Title: Whole-cell proteome of mouse KP1 lung cancer cells with Slc33a1 knockout and Slc33a1 cDNA add-back (1 to 403 of 3630)

KP1 cells are a mouse lung cancer cell line. A Slc33a1 knockout clone was complemented with Slc33a1 cDNA, and whole-cell lysates were analysed by TMT-labelled proteomics. SLC33A1 sits in the endoplasmic reticulum membrane; it is known as an acetyl-CoA transporter and is proposed here to export oxidized glutathione from the ER.

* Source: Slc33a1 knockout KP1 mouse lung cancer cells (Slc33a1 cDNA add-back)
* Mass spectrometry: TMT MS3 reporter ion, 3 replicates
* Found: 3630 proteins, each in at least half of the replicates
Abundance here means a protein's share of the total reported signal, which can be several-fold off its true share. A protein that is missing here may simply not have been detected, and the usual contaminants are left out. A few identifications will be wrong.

1. Ahnak – AHNAK nucleoprotein (desmoyokin) | 2.2%
2. Plec – Plectin | 1.2%
3. Flna – Filamin-A | 0.81%
4. Hspd1 – 60 kDa heat shock protein, mitochondrial | 0.72%
5. Vim – Vimentin | 0.7%
6. Krt8 – Keratin, type II cytoskeletal 8 | 0.64%
7. Rrbp1 – Ribosome-binding protein 1 | 0.6%
8. Flnb – Filamin-B | 0.51%
9. Myh9 – Myosin-9 | 0.49%
10. Myof – Myoferlin | 0.44%
11. Ncl – Nucleolin | 0.43%
12. P4hb – Protein disulfide-isomerase | 0.39%
13. Atp5f1a – ATP synthase F(1) complex subunit alpha, mitochondrial | 0.37%
14. Mybbp1a – Myb-binding protein 1A | 0.36%
15. Hnrnpu – Heterogeneous nuclear ribonucleoprotein U | 0.36%
16. Aldh2 – Aldehyde dehydrogenase, mitochondrial | 0.33%
17. Hspa9 – Stress-70 protein, mitochondrial | 0.32%
18. Hspa8 – Heat shock cognate 71 kDa protein | 0.32%
19. Hspa5 – Endoplasmic reticulum chaperone BiP | 0.32%
20. Atp5f1b – ATP synthase F(1) complex catalytic subunit beta, mitochondrial | 0.3%
21. Pdia3 – Protein disulfide-isomerase A3 | 0.3%
22. Sptan1 – Spectrin alpha chain, non-erythrocytic 1 | 0.29%
23. Tpr – Nucleoprotein TPR | 0.29%
24. Dync1h1 – Cytoplasmic dynein 1 heavy chain 1 | 0.28%
25. Hsp90ab1 – Heat shock protein HSP 90-beta | 0.27%
26. Iqgap1 – Ras GTPase-activating-like protein IQGAP1 | 0.25%
27. Ctnna1 – Catenin alpha-1 | 0.25%
28. Msn – Moesin | 0.25%
29. Rtn4 – Reticulon-4 | 0.24%
30. Sptbn1 – Spectrin beta chain, non-erythrocytic 1 | 0.24%
31. Calr – Calreticulin | 0.24%
32. Ganab – Neutral alpha-glucosidase AB | 0.22%
33. Ddx21 – Nucleolar RNA helicase 2 | 0.21%
34. Ddx5 – DEAD box protein 5 | 0.21%
35. Rpl6 – Large ribosomal subunit protein eL6 | 0.21%
36. Ezr – Ezrin | 0.21%
37. Vcp – Transitional endoplasmic reticulum ATPase | 0.2%
38. Thbs1 – Thrombospondin-1 | 0.2%
39. Lrpprc – Leucine-rich PPR motif-containing protein, mitochondrial | 0.2%
40. Pdia4 – Protein disulfide-isomerase A4 | 0.2%
41. Ranbp2 – E3 SUMO-protein ligase RanBP2 | 0.2%
42. Ktn1 – Kinectin | 0.2%
43. Eef1a1 – Elongation factor 1-alpha 1 | 0.19%
44. Atp1a1 – Sodium/potassium-transporting ATPase subunit alpha-1 | 0.19%
45. Actn1 – Alpha-actinin-1 | 0.19%
46. Hdlbp – Vigilin | 0.19%
47. Eprs1 – Bifunctional glutamate/proline--tRNA ligase | 0.19%
48. Canx – Calnexin | 0.19%
49. Hk2 – Hexokinase-2 | 0.18%
50. Trim28 – Transcription intermediary factor 1-beta | 0.18%
51. Flnc – Filamin-C | 0.18%
52. Snd1 – Staphylococcal nuclease domain-containing protein 1 | 0.18%
53. Rpl7 – Large ribosomal subunit protein uL30 | 0.18%
54. Pitrm1 – Presequence protease, mitochondrial | 0.18%
55. Cald1 – Caldesmon 1 | 0.18%
56. Pkm – Pyruvate kinase PKM | 0.18%
57. Xrn2 – 5'-3' exoribonuclease 2 | 0.18%
58. Itgb1 – Integrin beta-1 | 0.18%
59. Rps3a – Small ribosomal subunit protein eS1 | 0.18%
60. Por – NADPH--cytochrome P450 reductase | 0.17%
61. Atp2a2 – Sarcoplasmic/endoplasmic reticulum calcium ATPase 2 | 0.17%
62. Psap – Prosaposin | 0.17%
63. Hsp90b1 – Endoplasmin | 0.17%
64. Hadha – Trifunctional enzyme subunit alpha, mitochondrial | 0.17%
65. Idh2 – Isocitrate dehydrogenase [NADP], mitochondrial | 0.17%
66. Slc12a2 – Solute carrier family 12 member 2 | 0.17%
67. Mdh2 – Malate dehydrogenase, mitochondrial | 0.16%
68. Utrn – Utrophin | 0.16%
69. Fasn – Fatty acid synthase | 0.16%
70. Ctnnd1 – Catenin delta-1 | 0.16%
71. Fn1 – Fibronectin | 0.16%
72. Pabpc1 – Polyadenylate-binding protein 1 | 0.16%
73. Tufm – Elongation factor Tu, mitochondrial | 0.16%
74. Basp1 – Brain acid soluble protein 1 | 0.16%
75. Rpl3 – Large ribosomal subunit protein uL3 | 0.16%
76. Hspa4 – Heat shock 70 kDa protein 4 | 0.16%
77. Golgb1 – Golgi autoantigen, golgin subfamily b, macrogolgin 1 | 0.16%
78. Eif3a – Eukaryotic translation initiation factor 3 subunit A | 0.16%
79. Hnrnpk – Heterogeneous nuclear ribonucleoprotein K | 0.16%
80. Atp5c1 – ATP synthase subunit gamma | 0.16%
81. Tpm1 – Tropomyosin alpha-1 chain | 0.16%
82. Aco2 – Aconitate hydratase, mitochondrial | 0.16%
83. Rpl10 – Large ribosomal subunit protein uL16 | 0.16%
84. Aifm1 – Apoptosis-inducing factor 1, mitochondrial | 0.16%
85. Hnrnpf – Heterogeneous nuclear ribonucleoprotein F | 0.15%
86. Rpl23a – Large ribosomal subunit protein uL23 | 0.15%
87. Pdia6 – Protein disulfide-isomerase A6 | 0.15%
88. Eno1 – Alpha-enolase | 0.15%
89. Chd4 – DNA helicase | 0.15%
90. Rps2 – Small ribosomal subunit protein uS5 | 0.14%
91. Immt – MICOS complex subunit Mic60 | 0.14%
92. Ckap4 – Cytoskeleton-associated protein 4 | 0.14%
93. Smchd1 – Structural maintenance of chromosomes flexible hinge domain-containing protein 1 | 0.14%
94. Rpl18a – 60S ribosomal protein L18a | 0.14%
95. Eef2 – Elongation factor 2 | 0.14%
96. Hyou1 – Hypoxia up-regulated protein 1 | 0.14%
97. Tubb5 – Tubulin beta-5 chain | 0.14%
98. Numa1 – Nuclear mitotic apparatus protein 1 | 0.14%
99. Rpl4 – Large ribosomal subunit protein uL4 | 0.14%
100. Map4 – Microtubule-associated protein 4 | 0.14%
101. Parp1 – Poly [ADP-ribose] polymerase | 0.14%
102. Rpl10a – Ribosomal protein | 0.13%
103. Hnrnpm – Heterogeneous nuclear ribonucleoprotein M | 0.13%
104. Itpr3 – Inositol 1,4,5-trisphosphate-gated calcium channel ITPR3 | 0.13%
105. Cltc – Clathrin heavy chain | 0.13%
106. Epb41l2 – Band 4.1-like protein 2 | 0.13%
107. Anxa2 – Annexin A2 | 0.13%
108. Rplp0 – Large ribosomal subunit protein uL10 | 0.13%
109. Rpl19 – Large ribosomal subunit protein eL19 | 0.13%
110. Map1b – Microtubule-associated protein 1B | 0.13%
111. Vars1 – Valine--tRNA ligase | 0.13%
112. Npm1 – Nucleophosmin | 0.13%
113. Vdac1 – Non-selective voltage-gated ion channel VDAC1 | 0.13%
114. Mtdh – Protein LYRIC | 0.13%
115. Rack1 – Small ribosomal subunit protein RACK1 | 0.13%
116. Uggt1 – UDP-glucose:glycoprotein glucosyltransferase 1 | 0.13%
117. Got2 – Aspartate aminotransferase, mitochondrial | 0.13%
118. Rps3 – Small ribosomal subunit protein uS3 | 0.13%
119. Tcp1 – T-complex protein 1 subunit alpha | 0.12%
120. Eif5b – Eukaryotic translation initiation factor 5B | 0.12%
121. Rpl7a – Large ribosomal subunit protein eL8 | 0.12%
122. Ppp2r1a – Serine/threonine-protein phosphatase 2A 65 kDa regulatory subunit A alpha isoform | 0.12%
123. Lrrc59 – Leucine-rich repeat-containing protein 59 | 0.12%
124. Prrc2c – Protein PRRC2C | 0.12%
125. Tuba1a – Tubulin alpha-1A chain | 0.12%
126. Lmna – Prelamin-A/C | 0.12%
127. Rps9 – Small ribosomal subunit protein uS4 | 0.12%
128. Rpl24 – Large ribosomal subunit protein eL24 | 0.12%
129. Khsrp – Far upstream element-binding protein 2 | 0.12%
130. Rps6 – Small ribosomal subunit protein eS6 | 0.12%
131. Tfrc – Transferrin receptor protein 1 | 0.12%
132. Psip1 – PC4 and SFRS1-interacting protein | 0.12%
133. Slc25a4 – ADP/ATP translocase 1 | 0.12%
134. Tln1 – Talin-1 | 0.12%
135. Hsp90aa1 – Heat shock protein HSP 90-alpha | 0.12%
136. Rpl14 – Large ribosomal subunit protein eL14 | 0.11%
137. Rps8 – Small ribosomal subunit protein eS8 | 0.11%
138. Rps4x – Small ribosomal subunit protein eS4 | 0.11%
139. Tcof1 – Treacle protein | 0.11%
140. Gm45713 – 60S ribosomal protein L13a | 0.11%
141. Ilf3 – Interleukin enhancer-binding factor 3 | 0.11%
142. Tpp2 – Tripeptidyl-peptidase 2 | 0.11%
143. Kpnb1 – Importin subunit beta-1 | 0.11%
144. Dhx15 – ATP-dependent RNA helicase DHX15 | 0.11%
145. Alcam – CD166 antigen | 0.11%
146. Ppia – Peptidyl-prolyl cis-trans isomerase A | 0.11%
147. Sucla2 – Succinate--CoA ligase [ADP-forming] subunit beta, mitochondrial | 0.11%
148. Tardbp – TAR DNA-binding protein 43 | 0.11%
149. Top1 – DNA topoisomerase 1 | 0.11%
150. Rps17 – Small ribosomal subunit protein eS17 | 0.11%
151. Cs – Citrate synthase, mitochondrial | 0.11%
152. Ssb – Lupus La protein homolog | 0.11%
153. Mthfd1l – Monofunctional C1-tetrahydrofolate synthase, mitochondrial | 0.11%
154. Rpl35a – Large ribosomal subunit protein eL33 | 0.11%
155. H1-5 – Histone H1.5 | 0.11%
156. Gnas – Guanine nucleotide-binding protein G(s) subunit alpha isoforms XLas | 0.11%
157. Ctsd – Cathepsin D | 0.11%
158. Ppib – Peptidyl-prolyl cis-trans isomerase B | 0.11%
159. Rpn2 – Dolichyl-diphosphooligosaccharide--protein glycosyltransferase subunit 2 | 0.11%
160. Dnmt1 – DNA (cytosine-5)-methyltransferase 1 | 0.11%
161. Eif3b – Eukaryotic translation initiation factor 3 subunit B | 0.1%
162. Cct6a – T-complex protein 1 subunit zeta | 0.1%
163. Prmt1 – Protein arginine N-methyltransferase 1 | 0.1%
164. Abcf2 – ATP-binding cassette sub-family F member 2 | 0.1%
165. Gfm1 – Elongation factor G, mitochondrial | 0.1%
166. Phb2 – Prohibitin-2 | 0.1%
167. Syncrip – Heterogeneous nuclear ribonucleoprotein Q | 0.1%
168. Eif2s2 – Eukaryotic translation initiation factor 2 subunit 2 | 0.1%
169. Dld – Dihydrolipoyl dehydrogenase, mitochondrial | 0.1%
170. Calu – Calumenin | 0.1%
171. Tp53bp1 – TP53-binding protein 1 | 0.1%
172. Psmd3 – 26S proteasome non-ATPase regulatory subunit 3 | 0.1%
173. Prpf8 – Pre-mRNA-processing-splicing factor 8 | 0.1%
174. Grpel1 – GrpE protein homolog 1, mitochondrial | 0.1%
175. Lyar – Cell growth-regulating nucleolar protein | 0.1%
176. Rcn2 – Reticulocalbin-2 | 0.1%
177. Rpn1 – Dolichyl-diphosphooligosaccharide--protein glycosyltransferase subunit 1 | 0.1%
178. Shmt2 – Serine hydroxymethyltransferase, mitochondrial | 0.1%
179. Smarcc1 – SWI/SNF complex subunit SMARCC1 | 0.1%
180. Lamb1 – Laminin subunit beta-1 | 0.1%
181. Ptcd3 – Small ribosomal subunit protein mS39 | 0.099%
182. Ogdh – 2-oxoglutarate dehydrogenase complex component E1 | 0.099%
183. Mcm7 – DNA replication licensing factor MCM7 | 0.099%
184. Fh – Fumarate hydratase, mitochondrial | 0.099%
185. Xpo1 – Exportin-1 | 0.099%
186. Rplp2 – Large ribosomal subunit protein P2 | 0.098%
187. Eif4g1 – Eukaryotic translation initiation factor 4 gamma 1 | 0.097%
188. Nes – Nestin | 0.097%
189. Rps25 – Small ribosomal subunit protein eS25 | 0.097%
190. Ddx3x – ATP-dependent RNA helicase DDX3X | 0.097%
191. Npepps – Puromycin-sensitive aminopeptidase | 0.097%
192. Rpl21 – Large ribosomal subunit protein eL21 | 0.096%
193. Dhx9 – RNA helicase | 0.096%
194. Ckap5 – Cytoskeleton-associated protein 5 | 0.096%
195. Serbp1 – SERPINE1 mRNA-binding protein 1 | 0.096%
196. Rps23 – Small ribosomal subunit protein uS12 | 0.096%
197. Cct8 – T-complex protein 1 subunit theta | 0.096%
198. Hnrnpa2b1 – Heterogeneous nuclear ribonucleoproteins A2/B1 | 0.096%
199. Cdh2 – Cadherin-2 | 0.096%
200. Idh3b – Isocitrate dehydrogenase | 0.095%
201. Asah1 – Acid ceramidase | 0.094%
202. Psmc2 – 26S proteasome AAA-ATPase subunit RPT1 | 0.094%
203. Top2a – DNA topoisomerase 2-alpha | 0.094%
204. Glud1 – Glutamate dehydrogenase 1, mitochondrial | 0.093%
205. Srrm2 – Serine/arginine repetitive matrix protein 2 | 0.093%
206. Ybx1 – Y-box-binding protein 1 | 0.093%
207. Hcfc1 – Host cell factor 1 | 0.093%
208. Lonp1 – Lon protease homolog, mitochondrial | 0.092%
209. Mcm5 – DNA replication licensing factor MCM5 | 0.092%
210. Cse1l – Exportin-2 | 0.091%
211. Hspe1 – 10 kDa heat shock protein, mitochondrial | 0.091%
212. Rpl12 – Large ribosomal subunit protein uL11 | 0.09%
213. Prdx5 – Peroxiredoxin-5, mitochondrial | 0.09%
214. Nono – Non-POU domain-containing octamer-binding protein | 0.09%
215. Pmpca – Mitochondrial-processing peptidase subunit alpha | 0.089%
216. Pls3 – Plastin-3 | 0.089%
217. Ldha – L-lactate dehydrogenase | 0.089%
218. Mrpl12 – Large ribosomal subunit protein bL12m | 0.089%
219. Acadl – Long-chain specific acyl-CoA dehydrogenase, mitochondrial | 0.089%
220. Slc25a12 – Electrogenic aspartate/glutamate antiporter SLC25A12, mitochondrial | 0.089%
221. Ak2 – Adenylate kinase 2, mitochondrial | 0.089%
222. Myef2 – Myelin expression factor 2 | 0.089%
223. Rdx – Radixin | 0.089%
224. Arf6 – ADP-ribosylation factor 6 | 0.088%
225. Ctnnb1 – Catenin beta-1 | 0.088%
226. Itga3 – Integrin alpha-3 | 0.088%
227. Kars – Lysine--tRNA ligase | 0.088%
228. Ptbp1 – Polypyrimidine tract-binding protein 1 | 0.088%
229. Rps13 – Small ribosomal subunit protein uS15 | 0.088%
230. Smc1a – Structural maintenance of chromosomes protein 1A | 0.087%
231. Rpl5 – Large ribosomal subunit protein uL18 | 0.087%
232. Rps7 – Small ribosomal subunit protein eS7 | 0.087%
233. Actn4 – Alpha-actinin-4 | 0.086%
234. Cct2 – T-complex protein 1 subunit beta | 0.086%
235. Eif2s3x – Eukaryotic translation initiation factor 2 subunit 3, X-linked | 0.086%
236. Acaa2 – 3-ketoacyl-CoA thiolase, mitochondrial | 0.085%
237. Rab7a – Ras-related protein Rab-7a | 0.085%
238. Pycr2 – Pyrroline-5-carboxylate reductase 2 | 0.085%
239. Abcf1 – ATP-binding cassette sub-family F member 1 | 0.084%
240. Ddost – Dolichyl-diphosphooligosaccharide--protein glycosyltransferase 48 kDa subunit | 0.084%
241. Sfpq – Splicing factor, proline- and glutamine-rich | 0.084%
242. Acaa1a – 3-ketoacyl-CoA thiolase A, peroxisomal | 0.084%
243. Hnrnpab – Heterogeneous nuclear ribonucleoprotein A/B | 0.083%
244. Eef1g – Elongation factor 1-gamma | 0.083%
245. Clu – Clusterin | 0.083%
246. Sf3b2 – Splicing factor 3B subunit 2 | 0.083%
247. Cad – Multifunctional protein CAD | 0.082%
248. Ddx17 – RNA helicase | 0.082%
249. Ywhaz – 14-3-3 protein zeta/delta | 0.082%
250. Ahnak2 – AHNAK nucleoprotein 2 | 0.082%
251. Rpl9-ps6 – 60S ribosomal protein L9 | 0.082%
252. Mcm3 – DNA replication licensing factor MCM3 | 0.082%
253. Rpl36a-ps1 – Ribosomal protein L36A, pseudogene 1 | 0.082%
254. Hsph1 – Heat shock protein 105 kDa | 0.081%
255. Smarca4 – Transcription activator BRG1 | 0.081%
256. Rab1a – Ras-related protein Rab-1A | 0.081%
257. Anxa5 – Annexin A5 | 0.081%
258. H1-2 – Histone H1.2 | 0.081%
259. Pds5a – Sister chromatid cohesion protein PDS5 homolog A | 0.08%
260. Rpl31 – Large ribosomal subunit protein eL31 | 0.08%
261. Phb1 – Prohibitin 1 | 0.08%
262. Igf2bp1 – Insulin-like growth factor 2 mRNA-binding protein 1 | 0.08%
263. Acadvl – Very long-chain specific acyl-CoA dehydrogenase, mitochondrial | 0.08%
264. H1-4 – Histone H1.4 | 0.08%
265. Tmx3 – Protein disulfide-isomerase TMX3 | 0.079%
266. Ncam1 – Neural cell adhesion molecule 1 | 0.079%
267. Pcbp1 – Poly(rC)-binding protein 1 | 0.079%
268. Oxct1 – Succinyl-CoA:3-ketoacid coenzyme A transferase 1, mitochondrial | 0.079%
269. Cdc42 – Cell division control protein 42 homolog | 0.079%
270. Aldh18a1 – Delta-1-pyrroline-5-carboxylate synthase | 0.078%
271. Cct4 – T-complex protein 1 subunit delta | 0.078%
272. Acat1 – Acetyl-CoA acetyltransferase, mitochondrial | 0.078%
273. Lrp1 – Prolow-density lipoprotein receptor-related protein 1 | 0.078%
274. Nup205 – Nucleoporin 205 | 0.078%
275. C1qbp – Complement component 1 Q subcomponent-binding protein, mitochondrial | 0.077%
276. Ruvbl1 – RuvB-like 1 | 0.077%
277. Psmd1 – 26S proteasome non-ATPase regulatory subunit 1 | 0.077%
278. Cat – Catalase | 0.077%
279. Caprin1 – Caprin-1 | 0.077%
280. Dnajc10 – DnaJ homolog subfamily C member 10 | 0.077%
281. Srsf5 – Serine/arginine-rich-splicing factor 5 | 0.077%
282. Rps10 – Small ribosomal subunit protein eS10 | 0.077%
283. Prdx1 – Peroxiredoxin-1 | 0.077%
284. Pa2g4 – Proliferation-associated protein 2G4 | 0.077%
285. Epha2 – Ephrin type-A receptor 2 | 0.076%
286. Ppa2 – Inorganic pyrophosphatase 2, mitochondrial | 0.076%
287. Acly – ATP-citrate synthase | 0.076%
288. Psmd2 – 26S proteasome non-ATPase regulatory subunit 2 | 0.076%
289. Smc3 – Structural maintenance of chromosomes protein 3 | 0.076%
290. Smarca5 – SWI/SNF-related matrix-associated actin-dependent regulator of chromatin subfamily A member 5 | 0.076%
291. Suclg1 – Succinate--CoA ligase [ADP/GDP-forming] subunit alpha, mitochondrial | 0.076%
292. Tpm4 – Tropomyosin alpha-4 chain | 0.075%
293. Pcna – Proliferating cell nuclear antigen | 0.075%
294. Psmc1 – 26S proteasome regulatory subunit 4 | 0.075%
295. Rpl27 – Large ribosomal subunit protein eL27 | 0.075%
296. Iars1 – Isoleucine--tRNA ligase, cytoplasmic | 0.075%
297. Inf2 – Inverted formin-2 | 0.074%
298. Rangap1 – Ran GTPase-activating protein 1 | 0.074%
299. Cbx3 – Cbx3 protein | 0.073%
300. Glg1 – Golgi apparatus protein 1 | 0.073%
301. Nup153 – Nuclear pore complex protein Nup153 | 0.073%
302. Larp1 – La-related protein 1 | 0.073%
303. Uba1 – Ubiquitin-like modifier-activating enzyme 1 | 0.072%
304. Suclg2 – Succinate--CoA ligase [GDP-forming] subunit beta, mitochondrial | 0.072%
305. Mrps17 – Small ribosomal subunit protein uS17m | 0.072%
306. Itgav – Integrin alpha-V | 0.072%
307. Rpl13 – Large ribosomal subunit protein eL13 | 0.072%
308. Gcn1 – Stalled ribosome sensor GCN1 | 0.072%
309. Gtf2i – General transcription factor II-I | 0.072%
310. Uso1 – General vesicular transport factor p115 | 0.071%
311. Csde1 – Cold shock domain-containing protein E1 | 0.071%
312. Api5 – Apoptosis inhibitor 5 | 0.071%
313. Lrrfip1 – Leucine-rich repeat flightless-interacting protein 1 | 0.071%
314. Slc33a1 – Acetyl-coenzyme A transporter 1 | 0.071%
315. Afg3l2 – Mitochondrial inner membrane m-AAA protease component AFG3L2 | 0.071%
316. Vdac2 – Non-selective voltage-gated ion channel VDAC2 | 0.071%
317. Hsd17b4 – Peroxisomal multifunctional enzyme type 2 | 0.07%
318. Acadm – Medium-chain specific acyl-CoA dehydrogenase, mitochondrial | 0.07%
319. Sf3b1 – Splicing factor 3B subunit 1 | 0.07%
320. Prkcsh – Glucosidase 2 subunit beta | 0.07%
321. Afdn – Afadin | 0.07%
322. Copa – Coatomer subunit alpha | 0.07%
323. Lgals1 – Galectin-1 | 0.07%
324. Hadhb – Trifunctional enzyme subunit beta, mitochondrial | 0.07%
325. Atp5pd – ATP synthase peripheral stalk subunit d, mitochondrial | 0.07%
326. Psmc5 – 26S proteasome regulatory subunit 8 | 0.069%
327. Lmnb1 – Lamin-B1 | 0.069%
328. Rif1 – Telomere-associated protein RIF1 | 0.069%
329. Sf3b3 – Splicing factor 3B subunit 3 | 0.069%
330. Dst – Dystonin | 0.069%
331. Atp5pb – ATP synthase peripheral stalk subunit b, mitochondrial | 0.069%
332. Ehd4 – EH domain-containing protein 4 | 0.069%
333. Hp1bp3 – Heterochromatin protein 1-binding protein 3 | 0.069%
334. Rab11b – Ras-related protein Rab-11B | 0.069%
335. Mta1 – Metastasis-associated protein MTA1 | 0.069%
336. Snrnp70 – U1 small nuclear ribonucleoprotein 70 kDa | 0.069%
337. Ndufs2 – NADH dehydrogenase [ubiquinone] iron-sulfur protein 2, mitochondrial | 0.069%
338. Rbbp7 – Histone-binding protein RBBP7 | 0.069%
339. Eif3l – Eukaryotic translation initiation factor 3 subunit L | 0.069%
340. Trip12 – E3 ubiquitin-protein ligase TRIP12 | 0.069%
341. Sdha – Succinate dehydrogenase [ubiquinone] flavoprotein subunit, mitochondrial | 0.069%
342. Mcm2 – DNA replication licensing factor MCM2 | 0.068%
343. Gapdh – Glyceraldehyde-3-phosphate dehydrogenase | 0.068%
344. Farsb – Phenylalanine--tRNA ligase beta subunit | 0.068%
345. Srrm1 – Serine/arginine repetitive matrix protein 1 | 0.068%
346. Fubp1 – Far upstream element-binding protein 1 | 0.068%
347. Vat1 – Synaptic vesicle membrane protein VAT-1 homolog | 0.067%
348. Cxadr – Coxsackievirus and adenovirus receptor homolog | 0.067%
349. Nup155 – Nuclear pore complex protein Nup155 | 0.067%
350. Rps27a – Ubiquitin-ribosomal protein eS31 fusion protein | 0.067%
351. Eif3d – Eukaryotic translation initiation factor 3 subunit D | 0.067%
352. Eif3c – Eukaryotic translation initiation factor 3 subunit C | 0.067%
353. Eif4a1 – Eukaryotic initiation factor 4A-I | 0.067%
354. Mrps22 – Small ribosomal subunit protein mS22 | 0.067%
355. Snrnp200 – U5 small nuclear ribonucleoprotein 200 kDa helicase | 0.066%
356. Hsd17b12 – Very-long-chain 3-oxoacyl-CoA reductase | 0.066%
357. Ivd – Isovaleryl-CoA dehydrogenase, mitochondrial | 0.066%
358. Eif4g2 – Eukaryotic translation initiation factor 4 gamma 2 | 0.066%
359. Rps20 – Small ribosomal subunit protein uS10 | 0.066%
360. Ruvbl2 – RuvB-like 2 | 0.066%
361. Eef1b – Elongation factor 1-beta | 0.066%
362. Upf1 – Regulator of nonsense transcripts 1 | 0.066%
363. Vcl – Vinculin | 0.066%
364. Rpl27a – Large ribosomal subunit protein uL15 | 0.066%
365. Sin3a – Paired amphipathic helix protein Sin3a | 0.066%
366. Vdac3 – Voltage-dependent anion-selective channel protein 3 | 0.066%
367. P4ha1 – Prolyl 4-hydroxylase subunit alpha-1 | 0.066%
368. Tmed10 – Transmembrane emp24 domain-containing protein 10 | 0.065%
369. Bod1l – Biorientation of chromosomes in cell division protein 1-like 1 | 0.065%
370. Hnrnpl – Heterogeneous nuclear ribonucleoprotein L | 0.065%
371. Atp13a1 – Endoplasmic reticulum transmembrane helix translocase | 0.065%
372. Acot9 – Acyl-coenzyme A thioesterase 9, mitochondrial | 0.065%
373. Tmpo – Lamina-associated polypeptide 2, isoforms alpha/zeta | 0.065%
374. Srrt – Serrate RNA effector molecule homolog | 0.065%
375. Cct3 – T-complex protein 1 subunit gamma | 0.065%
376. Stip1 – Stress-induced-phosphoprotein 1 | 0.064%
377. Lman1 – Protein ERGIC-53 | 0.064%
378. Acads – Short-chain specific acyl-CoA dehydrogenase, mitochondrial | 0.064%
379. Dlst – Dihydrolipoyllysine-residue succinyltransferase component of 2-oxoglutarate dehydrogenase complex, mitochondrial | 0.064%
380. Coro1c – Coronin-1C | 0.064%
381. Atl3 – Atlastin-3 | 0.064%
382. Atp5po – ATP synthase peripheral stalk subunit OSCP, mitochondrial | 0.064%
383. Lars1 – Leucine--tRNA ligase, cytoplasmic | 0.063%
384. Nup98 – Nuclear pore complex protein Nup96 | 0.063%
385. Brd4 – Bromodomain-containing protein 4 | 0.063%
386. Slc25a5 – ADP/ATP translocase 2 | 0.063%
387. Eea1 – Early endosome antigen 1 | 0.063%
388. Eftud2 – 116 kDa U5 small nuclear ribonucleoprotein component | 0.062%
389. Cdh1 – Cadherin-1 | 0.062%
390. Gls – Glutaminase kidney isoform, mitochondrial | 0.062%
391. Aldoa – Fructose-bisphosphate aldolase | 0.062%
392. Sec63 – Translocation protein SEC63 homolog | 0.062%
393. Ndufa10 – NADH dehydrogenase [ubiquinone] 1 alpha subcomplex subunit 10, mitochondrial | 0.061%
394. Tjp2 – Tight junction protein 2 | 0.061%
395. Eif5a – Eukaryotic translation initiation factor 5A-1 | 0.061%
396. Rps15 – Small ribosomal subunit protein uS19 | 0.061%
397. Idh3a – Isocitrate dehydrogenase | 0.061%
398. Iars2 – Isoleucine--tRNA ligase, mitochondrial | 0.061%
399. Pdhb – Pyruvate dehydrogenase E1 component subunit beta, mitochondrial | 0.061%
400. Ahcy – Adenosylhomocysteinase | 0.061%
401. Hnrnph2 – Heterogeneous nuclear ribonucleoprotein H2 | 0.061%
402. Ddx1 – ATP-dependent RNA helicase DDX1 | 0.061%
403. Mrps27 – Small ribosomal subunit protein mS27 | 0.061%

Cytoskeletal scaffolds (AHNAK, plectin, filamins, vimentin, keratin 8) lead the list, with both vimentin and keratin 8 near the top. ER-resident chaperones and folding enzymes are well represented, including BiP, PDI, PDIA3, PDIA4, calreticulin and calnexin.